Title: Acetyl-CoA acetyltransferase 2 (ACAT2), Bos taurus

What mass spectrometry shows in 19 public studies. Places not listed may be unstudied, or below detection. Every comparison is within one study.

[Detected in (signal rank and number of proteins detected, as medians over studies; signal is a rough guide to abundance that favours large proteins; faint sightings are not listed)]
- corpus luteum — rank 200 of 1700 (1 study)
- MDBK cells — rank 290 of 3100 (1 study)
- MDBK cells (Bos taurus with Caprine alphaherpesvirus 1) — rank 320 of 3100 (1 study)
- cerebral cortex — rank 300 of 1200 (1 study)
- vitreous humor — rank 300 of 1200 (1 study)
- granulosa cells — rank 580 of 4100 (1 study)
- rumen epithelium — rank 620 of 3000 (1 study)
- kidney — rank 840 of 5200 (1 study)
- oocytes — rank 310 of 700 (2 studies, 260 to 370)
- blastocyst — rank 780 of 2300 (1 study)
- testis — rank 1100 of 4400 (1 study)
- endometrial epithelial cells — rank 740 of 1700 (1 study)
- myoblasts — rank 1400 of 4800 (1 study)
- cumulus cells — rank 960 of 2100 (1 study)
- anterior pituitary — rank 1400 of 3800 (1 study)
- arcuate nucleus — rank 1900 of 4300 (1 study)

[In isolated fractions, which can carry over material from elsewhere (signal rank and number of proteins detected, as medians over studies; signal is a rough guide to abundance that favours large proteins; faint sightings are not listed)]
- BL20 cells, extracellular vesicles (Bos taurus with Theileria annulata) — rank 160 of 810 (1 study)

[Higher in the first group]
- culture medium of knee articular cartilage explants from 1-2-week-old calves | TNFα/IL-6/sIL-6R cytokines vs untreated | 6.6× (n=3)
- corpus luteum of German Fleckvieh dairy cows | estrous cycle day 8-12 vs day 5-7 | 2× (n=8)

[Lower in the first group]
- corpus luteum of German Fleckvieh dairy cows | estrous cycle day >18 vs day 13-17 (regression) | 2.7× (n=8)

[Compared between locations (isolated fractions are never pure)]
- Bos taurus decellularized extracellular matrix | endometrium vs oviduct | 1.6× lower (n=10)